**Mus musculus H2-Oa (H2-O alpha)**

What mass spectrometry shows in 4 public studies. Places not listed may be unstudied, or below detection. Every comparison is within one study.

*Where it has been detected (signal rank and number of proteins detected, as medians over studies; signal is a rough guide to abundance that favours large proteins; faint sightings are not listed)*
spleen: #3400 of 8300 (3 studies, 3100 to 3800)
B cells: #4500 of 7500 (1 study)

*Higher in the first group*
4 weeks vs 1 week of age — kidney of C57BL/6J mice — 1.8x (n=10)

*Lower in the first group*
TLR9 ligand added vs none, in wild-type B cells stimulated with anti-IgM and anti-CD40 — splenic CD23+ B cells from mice, purified and stimulated in vitro — 1.5x (n=4)